== EGK_19921 (Sorbin and SH3 domain containing 1), Macaca mulatta ==

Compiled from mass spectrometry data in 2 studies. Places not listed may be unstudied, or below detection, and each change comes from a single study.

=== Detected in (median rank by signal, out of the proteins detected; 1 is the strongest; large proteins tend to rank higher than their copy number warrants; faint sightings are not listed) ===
- femoral artery: #220 of 3500 (1 study)
- fallopian tube: #350 of 6400 (1 study)
- heart: #350 of 3300 (1 study)
- femoral vein: #370 of 3300 (1 study)
- frontal pole: #1300 of 6000 (1 study)
- skeletal muscle: #1300 of 2000 (1 study)

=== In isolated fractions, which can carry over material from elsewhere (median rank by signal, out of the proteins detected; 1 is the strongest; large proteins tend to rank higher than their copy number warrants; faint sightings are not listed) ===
- prefrontal cortex, heat-stable fraction: #220 of 1200 (1 study)